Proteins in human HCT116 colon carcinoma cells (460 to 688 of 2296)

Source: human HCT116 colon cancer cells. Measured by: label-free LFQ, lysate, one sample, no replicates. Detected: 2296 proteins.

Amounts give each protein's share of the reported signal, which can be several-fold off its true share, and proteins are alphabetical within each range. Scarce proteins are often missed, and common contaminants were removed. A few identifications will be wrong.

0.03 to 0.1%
Gene	Protein id
A1BG	P04217
ABCE1	P61221
ABHD10	Q9NUJ1
ADH5	P11766
AK2	P54819
ANP32B	Q92688
ANXA6	P08133
BSG	P35613
CAPRIN1	Q14444
COPG1	Q9Y678
COX5A	P20674
CTNNA1/CTNNA2/CTNNA3	P35221
CTNNB1	P35222
DHX15	O43143
DLD	P09622
DNAJB1	P25685
EIF3D	O15371
ELAVL1/ELAVL2	Q15717
ERP29	P30040
FARSB	Q9NSD9
GSS	P48637
HDLBP	Q00341
HSD17B10	Q99714
IMMT	Q16891
JUP	P14923
KHDRBS1/KHDRBS2/KHDRBS3	Q07666
KIF5B/KIF5C	P33176
LARS1	Q9P2J5
LASP1	Q14847
MAP4	P27816
PNP	P00491
PPP2CA	P67775
PRDX4	Q13162
PRKCSH	P14314
PSMD3	O43242
PSME2	Q9UL46
PYGB	P11216
RAB11B/RAB11A	Q15907
RAD23B	P54727
RCC1	P18754
RPN1	P04843
SEPTIN7	Q16181
SRSF6	Q13247
STOML2	Q9UJZ1
TMPO	P42166
TRA2B	P62995
U2AF2	P26368
UBE2V1	Q13404

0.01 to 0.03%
Gene	Accession
ACAT2	Q9BWD1
ACTR1A	P61163
ACTR2	P61160
ADIRF	Q15847
AHNAK/NRIP1	Q09666
ALDH18A1	P54886
ALDH7A1	P49419
ANXA11/ANXA13	P50995
ANXA4	P09525
AP2B1	P63010
ARCN1	P48444
ARF1/ARF3	P84077
ARPC1B	O15143
ASNS	P08243
ATAD3A/ATAD3C	Q9NVI7
ATP2A2/ATP2A1/ATP2A3	P16615
ATP5PD	O75947
BAG2	O95816
BANF1	O75531
BOLA2	Q9H3K6
BOP1	Q14137
BUB3	O43684
BZW1	Q7L1Q6
CALU	O43852
CCAR2	Q8N163
CDC37	Q16543
CDC42	P60953
CDK1/CDK13/CDK12/…	P06493
CDV3	Q9UKY7
CLTA	P09496
COPB1	P53618
COX4I1	P13073
CSDE1	O75534
CSNK2A1/CSNK2A3	P68400
CTPS1	P17812
CTTN	Q14247
DBN1	Q16643
DDT/DDTL	P30046
DDX1	Q92499
DDX17	Q92841
DDX18	Q9NVP1
DPP3	Q9NY33
DPYSL2	Q16555
DSP	P15924
DYNLL1	P63167
EIF1	P41567
EIF2S2	P20042
EIF3F	O00303
EIF3H	O15372
EIF3I	Q13347
EIF4B	P23588
EIF5B	O60841
ELAC2	Q9BQ52
ELOC	Q15369
ETF1	P62495
ETFB	P38117
EWSR1	Q01844
FAU	P62861
FDPS	P14324
FEN1	P39748
FH	P07954
FKBP1A	P62942
FTSJ3	Q8IY81
GCN1	Q92616
GRPEL1	Q9HAV7
GSPT1/GSPT2	P15170
HADHB	P55084
HARS1	P12081
HDGF	P51858
HMGB2	P26583
HNRNPDL	O14979
HPRT1	P00492
HSD17B4	P51659
IGF2BP2	Q9Y6M1
IPO7	O95373
ISYNA1	Q9NPH2
ITGB1	P05556
JPT1	Q9UK76
LGALS3	P17931
LONP1	P36776
LRRC59	Q96AG4
LUC7L2/FMC1	Q9Y383
MACROH2A1	O75367
MAGEB2/MAGEB4/MAGEB10/…	O15479
MARCKSL1	P49006
MRPL12	P52815
MTPN	P58546
MVP	Q14764
NAA15/NAA16	Q9BXJ9
NAMPT	P43490
NAP1L4	Q99733
NARS1	O43776
NHERF1	O14745
NPM3	O75607
NSFL1C	Q9UNZ2
NSUN2	Q08J23
NUDT5	Q9UKK9
NUTF2	P61970
OAT	P04181
PAFAH1B3	Q15102
PAK2	Q13177
PALLD	Q8WX93
PDCD5	O14737
PES1	O00541
PFAS	O15067
PFDN5	Q99471
PGM1	P36871
PHGDH	O43175
PLS3	P13797
PPM1G	O15355
PRPS1	P60891
PSMB1	P20618
PSMB2	P49721
PSMB4	P28070
PSMB6	P28072
PSMB7	Q99436
PSMC6	P62333
PSMD12	O00232
PSMD14	O00487
PSMD4	P55036
PSMD6	Q15008
PSMD7	P51665
PSME1	Q06323
RAB7A	P51149
RAC1/RAC3	P63000
RALY	Q9UKM9
RAP1B/RAP1BL	P61224
RBM14	Q96PK6
RBM8A	Q9Y5S9
RCC2	Q9P258
RPA1	P27694
RPL37A/RPL37AP8	P61513
RPL38	P63173
RPS15	P62841
RPS24	P62847
RPS27	P42677
RPS29	P62273
RTCB	Q9Y3I0
SAE1	Q9UBE0
SAFB	Q15424
SDHA	P31040
SEPTIN11/SEPTIN6	Q9NVA2
SEPTIN2	Q15019
SF1	Q15637
SF3A1	Q15459
SF3A3	Q12874
SFXN1	Q9H9B4
SKP1	P63208
SMARCC1/SARDH	Q92922
SNRPB/SNRPN	P14678
SNRPD3	P62318
SNRPE	P62304
SNRPF	P62306
SNU13	P55769
SORD	Q00796
SRP14	P37108
SRP9	P49458
SRRM2	Q9UQ35
SSBP1	Q04837
STRAP	Q9Y3F4
SUB1	P53999
SUGT1	Q9Y2Z0
TARDBP	Q13148
TES	Q9UGI8
THRAP3	Q9Y2W1
TNPO1	Q92973
TPD52L2	O43399
TPR	P12270
TTN	Q8WZ42
TUBA1C	Q9BQE3
TUBB6	Q9BUF5
TXNL1	O43396
TXNRD1	Q16881
UBAP2L	Q14157
UBE2D3/UBE2D2	P61077
UQCRC2	P22695
USO1/DENND4C	O60763
USP14	P54578
VDAC3	Q9Y277
VPS35	Q96QK1
WARS1	P23381